# Thoc3, THO complex subunit 3 in Mus musculus

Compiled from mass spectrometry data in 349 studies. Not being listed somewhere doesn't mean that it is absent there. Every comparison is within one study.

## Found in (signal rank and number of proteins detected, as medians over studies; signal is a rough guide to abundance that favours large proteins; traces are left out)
- pluripotent stem cells [#1100 of 7000 (1 study)]
- B16-F10 cells [#1300 of 7400 (1 study)]
- Ba/F3 cells [#1400 of 5300 (2 studies, 1200 to 1500)]
- MIN6 cells [#1800 of 8300 (1 study)]
- Th17 cells [#1600 of 6000 (1 study)]
- Neuro-2a cells [#1700 of 6900 (3 studies, 1500 to 2400)]
- J774A.1 cells [#1700 of 5900 (1 study)]
- IMG microglial cells [#2000 of 7700 (2 studies, 1700 to 2200)]
- spinal cord stem cell cultures [#1700 of 4900 (1 study)]
- neuroblastoma tumor [#2200 of 8200 (2 studies, 2000 to 2300)]
- fetal liver HSPCs [#1400 of 3300 (1 study)]
- N9 microglia [#1900 of 6300 (1 study)]
- spermatocytes [#2000 of 7000 (1 study)]
- microglia [#1900 of 6100 (8 studies, middle half 1600 to 2300)]
- skin fibroblasts [#1800 of 5400 (1 study)]
- spleen T cells [#1400 of 3300 (1 study)]
- BMA3.1A7 cells [#1900 of 5500 (1 study)]
- NSC-34 cells [#2000 of 6300 (1 study)]
- lymph node T cells [#2100 of 7000 (1 study)]
- retinal progenitor cells [#1800 of 4700 (1 study)]
- tenocytes [#2000 of 6200 (1 study)]
- intestinal epithelial cells [#2200 of 7300 (1 study)]
- small cell lung cancer cells [#2000 of 5700 (1 study)]
- primary neurons [#2500 of 9200 (1 study)]
- bone marrow inflammatory monocytes [#2100 of 6700 (1 study)]
- mIMCD-3 cells [#1900 of 5100 (2 studies, 1800 to 1900)]
- thymus [#2400 of 7900 (2 studies, 2300 to 2400)]
- CD4+ T cells [#2300 of 7100 (7 studies, 1700 to 3400)]
- cortex [#2200 of 6700 (1 study)]
- ovary [#2200 of 6900 (2 studies, 1900 to 2500)]
- astrocytes [#2200 of 6800 (2 studies, 1700 to 2800)]
- naive CD8+ T cells [#1900 of 4700 (2 studies, 1700 to 2100)]
- cerebral microvessels [#1300 of 2300 (1 study)]
- primary myoblasts [#1900 of 5000 (2 studies, 1800 to 2100)]
- CD8+ T cells [#2300 of 6800 (10 studies, middle half 1800 to 2500)]
- somites [#2400 of 7500 (1 study)]
- neocortex [#2000 of 5100 (1 study)]
- blood progenitor cells [#2500 of 8300 (1 study)]
- AML12 cells [#2100 of 5800 (2 studies)]
- mammary tumor cells [#1400 of 2700 (1 study)]
- spermatogonia [#2400 of 7300 (1 study)]
- posterior presomitic mesoderm [#2400 of 7400 (1 study)]
- NIH-3T3 cells [#2400 of 6800 (2 studies, 2200 to 2600)]
- cardiac outflow tract [#2300 of 6200 (1 study)]
- anterior presomitic mesoderm [#2500 of 7500 (1 study)]
- head [#2200 of 5800 (1 study)]
- γδT17 cells [#2300 of 6100 (1 study)]
- pre-B cells [#1600 of 3000 (2 studies, 1400 to 1800)]
- ML-1 cells [#2500 of 7000 (1 study)]
- hepatocytes [#2500 of 7100 (2 studies, 2300 to 2700)]
- pancreatic cancer cells [#2500 of 7100 (1 study)]
- muscle stem cells [#2300 of 5900 (2 studies, 1400 to 3200)]
- pancreatic epithelial cells [#2200 of 5400 (1 study)]
- CGR8 cells [#2400 of 6000 (1 study)]
- blastocyst [#2000 of 4400 (3 studies, 1900 to 2600)]
- preCFU-E bone marrow progenitors [#2100 of 4400 (1 study)]
- embryonic stem cells [#2200 of 5000 (23 studies, middle half 2000 to 2700)]
- bone marrow pro/pre-B cells [#2000 of 4200 (1 study)]
- preMegE bone marrow progenitors [#2000 of 4200 (1 study)]
- LLC cells [#2300 of 5500 (1 study)]
- spinal cord neural stem cells [#2300 of 5400 (1 study)]
- cortical astrocytes [#2600 of 6500 (1 study)]
- activated B cells [#2800 of 7800 (2 studies, 2400 to 3200)]
- T cells [#2500 of 6100 (3 studies, 1300 to 2600)]
- morula [#2100 of 4300 (2 studies, 1700 to 2500)]
- AML cells [#2400 of 5600 (1 study)]
- splenic red pulp macrophages [#2600 of 6400 (1 study)]
- testis [#2900 of 7800 (4 studies, 2000 to 3200)]
- embryonic fibroblasts [#2600 of 6400 (20 studies, middle half 2000 to 3100)]
- kidney medullary cells [#2100 of 4200 (1 study)]
- cytotoxic T cells [#2700 of 6600 (5 studies, 2500 to 3100)]
- Hoxb8-derived macrophages [#2400 of 5100 (2 studies, 2200 to 2600)]
- embryo [#2500 of 5400 (2 studies, 2200 to 2800)]
- neural stem cells [#2100 of 4000 (3 studies, 2000 to 2500)]
- BV-2 cells [#2700 of 6200 (3 studies, 2100 to 3000)]
- round spermatids [#2700 of 6100 (2 studies, 2300 to 3000)]
- gastruloids [#2400 of 5000 (1 study)]
- lens [#1900 of 3100 (2 studies, 1600 to 2200)]
- macrophages [#2500 of 5500 (2 studies, 2400 to 2600)]
- muscle-tendon junction [#2000 of 3400 (1 study)]
- spinal cord macrophages [#3200 of 8400 (1 study)]
- inhibitory forebrain neurons [#2100 of 3800 (1 study)]
- small intestine [#2900 of 6900 (1 study)]
- lineage-negative bone marrow cells [#2200 of 4000 (1 study)]
- C2C12 cells [#2700 of 6100 (2 studies, 2300 to 3100)]
- cancer-associated fibroblasts [#2600 of 5500 (1 study)]
- glomerular endothelial cells [#2200 of 4000 (1 study)]
- MutuDC cells [#2800 of 6400 (1 study)]
- dentate gyrus granule cell layer [#2200 of 3700 (1 study)]
- spleen B cells [#2700 of 5900 (2 studies, 2500 to 3000)]
- mesangial cells [#2100 of 3500 (1 study)]
- Hoxb8 progenitor cells [#2500 of 4800 (1 study)]
- podocytes [#2600 of 5500 (2 studies, 2300 to 2900)]
- Th2 cells [#3000 of 7200 (2 studies, 2800 to 3200)]
- E0771 cells [#2800 of 6000 (1 study)]
- immortalized bone marrow-derived macrophages [#2600 of 5100 (3 studies, 1900 to 2600)]
- GT1-7 cells [#2300 of 4200 (1 study)]
- forebrain excitatory neurons [#2500 of 4700 (1 study)]
- nucleus pulposus [#2400 of 4300 (1 study)]
- B16 cells [#2800 of 5600 (1 study)]
- Y1 cells [#2200 of 3400 (1 study)]
- hematopoietic progenitor cells [#3000 of 6600 (1 study)]
- spleen [#3300 of 7800 (8 studies, middle half 2200 to 4100)]
- cortical neurons [#2900 of 6000 (5 studies, 1500 to 5200)]
- Paneth cells (Mus musculus with Salmonella enterica) [#2500 of 4600 (1 study)]
- natural killer cells [#2500 of 4600 (2 studies, 2500 to 2600)]
- bone marrow-derived macrophages [#3000 of 6200 (7 studies, 1500 to 4200)]
- thoracic aorta [#3400 of 7900 (1 study)]
- stomach [#3300 of 7700 (3 studies, 2900 to 3700)]
- cerebellum [#3100 of 6600 (5 studies, 2700 to 3300)]
- retina [#3000 of 6100 (5 studies, 2200 to 4300)]
- blood basophils [#2300 of 3700 (1 study)]
- forebrain [#3300 of 7600 (1 study)]
- Paneth cells [#2600 of 4600 (1 study)]
- spinal cord [#3200 of 6900 (1 study)]
- lung neutrophils [#2400 of 3800 (1 study)]
- large intestine [#3300 of 7300 (1 study)]
- colon epithelial cells [#3000 of 5800 (4 studies, 2200 to 3800)]
- bEnd.3 cells [#2900 of 5300 (2 studies, 2700 to 3100)]
- colon [#3600 of 8200 (4 studies, 1800 to 4600)]
- skeletal muscle [#3200 of 6500 (3 studies, 1900 to 3600)]
- hepatoma cells [#3700 of 8600 (1 study)]
- bone marrow [#3500 of 7600 (2 studies, 3200 to 3800)]
- pancreatic islets [#3700 of 8400 (3 studies, 2500 to 4100)]
- bone marrow neutrophils [#2600 of 4100 (2 studies, 2600 to 2700)]
- cortical neurons (Mus musculus with West Nile virus) [#2900 of 4800 (1 study)]
- full-grown oocytes [#2600 of 3800 (2 studies, 2300 to 2800)]
- heart [#3000 of 5300 (4 studies, 2300 to 4300)]
- midbrain [#3000 of 5100 (1 study)]
- fibroblasts [#3300 of 6400 (2 studies, 2200 to 4500)]
- brain [#3500 of 6900 (13 studies, middle half 3200 to 4100)]
- B cells [#3300 of 6000 (3 studies, 1900 to 3500)]
- kidney [#3400 of 6300 (14 studies, middle half 2700 to 4200)]
- liver [#3300 of 5900 (35 studies, middle half 2800 to 3900)]
- paw skin [#3600 of 6900 (2 studies, 3200 to 4000)]
- glomerulus [#3400 of 6300 (3 studies, 2400 to 3500)]
- lung [#3500 of 6400 (10 studies, middle half 2900 to 4000)]
- immortalized macrophages [#3000 of 4900 (1 study)]
- hippocampal neurons [#3700 of 7300 (2 studies, 3400 to 4000)]
- neural retina [#3500 of 6200 (2 studies, 3400 to 3500)]
- visceral adipose tissue [#3500 of 6300 (2 studies, 2100 to 4900)]
- preosteoclasts [#3300 of 5600 (1 study)]
- CLU177 cells [#2800 of 4100 (1 study)]
- lung tumor [#3300 of 5500 (1 study)]
- subcutaneous adipose tissue [#3500 of 6200 (2 studies, 2300 to 4700)]
- peritoneal macrophages [#3700 of 6800 (1 study)]
- pelvis [#3500 of 6100 (1 study)]
- RAW264.7 cells [#3300 of 5300 (3 studies, 2200 to 3500)]
- marginal zone B cells [#3200 of 4900 (1 study)]
- splenic marginal zone B cells [#3200 of 4900 (1 study)]
- activated splenocytes [#3200 of 5000 (1 study)]
- gonadal adipose tissue [#3600 of 6400 (1 study)]
- pancreas [#3900 of 7400 (2 studies, 3100 to 4800)]
- pancreatic cancer organoids [#3300 of 5100 (1 study)]
- hippocampus [#4000 of 7300 (7 studies, 2200 to 4500)]
- femur [#3700 of 6200 (1 study)]
- forearm bone [#3800 of 6400 (1 study)]
- Hepa 1-6 cells [#3700 of 6100 (2 studies, 3000 to 4400)]
- peritoneal exudate cells [#3300 of 4700 (1 study)]
- intestine [#4200 of 7800 (2 studies, 3600 to 4800)]
- MH22a cells [#3800 of 6300 (1 study)]
- embryo head [#4100 of 7400 (1 study)]
- late 1-cell embryo [#3500 of 5200 (2 studies, 3400 to 3700)]
- MII oocytes [#3600 of 5200 (2 studies, 3500 to 3600)]
- late 2-cell embryo [#3500 of 5200 (2 studies, 3500 to 3600)]
- cultured microglia [#4100 of 7000 (1 study)]
- pericytes [#3500 of 5000 (1 study)]
- glomeruli [#4900 of 9700 (1 study)]
- striatum [#4200 of 7200 (4 studies, 3300 to 5000)]
- LM3 cells [#3800 of 5800 (1 study)]
- gonadal white adipocytes [#4400 of 7600 (1 study)]
- brain endothelial cells [#3800 of 5500 (3 studies, 1800 to 3800)]
- cerebral cortex [#4200 of 6900 (6 studies, 3700 to 5800)]
- brown adipose tissue [#4300 of 7000 (2 studies, 3900 to 4600)]
- epididymal white adipose tissue [#4000 of 6200 (3 studies, 3300 to 4500)]
- liver sinusoidal endothelial cells [#4200 of 6500 (1 study)]
- hypothalamus [#4200 of 6300 (3 studies, 2900 to 4300)]
- subcutaneous white adipose tissue [#4500 of 7100 (2 studies, 4100 to 4800)]
- kidney glomerulus [#5000 of 8800 (1 study)]
- colon epithelium (Mus musculus with Citrobacter rodentium) [#4400 of 6300 (1 study)]
- lung fibroblasts [#4800 of 7100 (1 study)]
- thalamus [#5500 of 8800 (1 study)]
- mammary xenograft tumor (Homo sapiens with Mus musculus) [#5500 of 8100 (1 study)]

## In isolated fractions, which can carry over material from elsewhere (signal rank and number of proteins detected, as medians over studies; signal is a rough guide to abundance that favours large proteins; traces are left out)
- brain endothelial cells, extracellular vesicles [#100 of 4900 (1 study)]
- pluripotent stem cells, chromatin [#500 of 5600 (1 study)]
- liver, pericentric heterochromatin [#330 of 2100 (1 study)]
- liver, nucleus [#450 of 2800 (1 study)]
- brain, pericentric heterochromatin [#490 of 2800 (1 study)]
- embryonic fibroblasts, chromatin gradient fraction 2 [#410 of 1900 (1 study)]
- embryonic stem cells, nuclear extract [#800 of 3800 (1 study)]
- C2C12 cells, nucleus [#1100 of 5800 (1 study)]
- brain, nucleus [#840 of 3100 (1 study)]
- embryonic stem cells, chromatin [#1300 of 6100 (2 studies, 940 to 1600)]
- embryonic stem cells, nucleus [#1100 of 4900 (2 studies, 680 to 1600)]
- mesothelial cells, membranes [#1300 of 6000 (1 study)]
- brain microvessels, microvascular fragments [#2500 of 9100 (1 study)]

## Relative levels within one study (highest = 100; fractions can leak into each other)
- blastocyst 100, morula 94, 8-cell embryo 72, late 1-cell embryo 53, down to MII oocytes 45
- liver pericentric heterochromatin 100, liver nucleus 56, brain pericentric heterochromatin 48, brain nucleus 21
- microglia 100, BV-2 cells 41, cultured microglia 13
- fractions of neural stem cells: nucleus 100, cytosol 23, whole 17

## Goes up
- blastocyst vs full-grown oocyte, in blastocysts from C57BL/6J female x PWK/PhJ male mice, cultured in vitro from 8-cell embryos vs full-grown oocytes of C57BL/6J female mice: 3x (n=2)
- wild-type C. rodentium-attached cells (6 dpi) vs uninfected, in EpCAM+ colonic epithelial cells sorted from distal colon of C57BL/6 mice: 1.5x (n=3)
- CRM12 C. rodentium-attached cells (6 dpi) vs uninfected, in EpCAM+ colonic epithelial cells sorted from distal colon of C57BL/6 mice: 1.5x (n=3)
- serum/LIF steady state vs 2iL ground state, in mouse E14Tg2a embryonic stem cells: 1.6x (n=3)
- 2iL to serum/LIF for 1 day vs 2iL, in mouse E14Tg2a embryonic stem cells: 1.6x (n=3)
- CHIR99021 only (PD0325901 withdrawn) for 1 day vs 2iL, in mouse E14Tg2a embryonic stem cells: 1.5x (n=3)
- heterozygous Chchd10 mutant knock-in vs wild type, in heart tissue of mice: 1.4x (n=4)
- IgE and IL-33 vs untreated, in cultured primary mouse mast cells: 1.5x (n=4)
- IL-4 and IL-33 vs untreated, in cultured primary mouse mast cells: 2.2x (n=4)
- IgE, IL-4 and IL-33 vs untreated, in cultured primary mouse mast cells: 2.2x (n=4)
- valinomycin with oleic acid vs valinomycin alone, in mouse NIH-3T3 fibroblasts: quantified only in Valinomycin + oleic acid (n=3)

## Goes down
- 4 weeks vs 1 week of age, in brain of C57BL/6J mice: 1.5x (n=9)
- day 4 neutrophils vs day 0 progenitors, control cells, in neutrophils differentiated from mouse Hoxb8 cells for 4 days vs mouse Hoxb8 cell-derived progenitors, before differentiation: 1.9x (n=3)
- 4 weeks vs 1 week of age, in kidney of C57BL/6J mice: 1.8x (n=10)
- high-fat diet with ethanol in drinking water vs untreated, in peptidisc membrane protein library from liver of mice: 2.3x (n=3)
- 4F mini-oocytes (day 21) vs in vivo fully grown oocytes, in oocyte-like cells (mini-oocytes) induced in culture from mouse embryonic stem cells vs fully grown oocytes collected from ovaries of mice: quantified only in In vivo oocytes (n=3)

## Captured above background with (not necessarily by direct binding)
- KLF5 antibody pull-down vs IgG control, in anti-KLF5 and control IgG immunoprecipitations from mouse trophoblast stem cells: quantified only in TSC KLF5 (n=3)

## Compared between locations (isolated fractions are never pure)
- brain capillary fraction vs whole brain lysate, in Mus musculus: 2.6x higher (n=4)
- cerebellum vs frontal cortex, in Mus musculus: 1.5x higher (n=8)
- kidney vs brain, in Mus musculus: 1.4x higher (n=2)
- lung vs liver, in Mus musculus membranes: 210x lower (n=3)
- nucleus vs whole cell input, in mouse neural stem cells: 6.1x higher (n=4)
- nucleus vs cytosol, in mouse neural stem cells: 4.4x higher (n=4)
- outer nuclear layer vs photoreceptor segments, in control mice, in Mus musculus: 8.1x higher (n=6)